Nucleotide-binding protein (SCO7699) in Streptomyces coelicolor

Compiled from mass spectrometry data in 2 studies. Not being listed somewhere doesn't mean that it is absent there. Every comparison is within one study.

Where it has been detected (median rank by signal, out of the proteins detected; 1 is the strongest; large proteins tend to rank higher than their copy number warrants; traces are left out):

cultured cells; #610 of 2000 (2 studies, 170 to 1000)

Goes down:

strain 2H1A vs wild type — Streptomyces coelicolor colonies grown on SFM agar — 17× (n=3)
strain 2H1I vs wild type — Streptomyces coelicolor colonies grown on SFM agar — 36× (n=3)
strain 8H1B vs wild type — Streptomyces coelicolor colonies grown on SFM agar — 18× (n=3)
strain 9H1A vs wild type — Streptomyces coelicolor colonies grown on SFM agar — 23× (n=3)
strain 9H1B vs wild type — Streptomyces coelicolor colonies grown on SFM agar — 24× (n=3)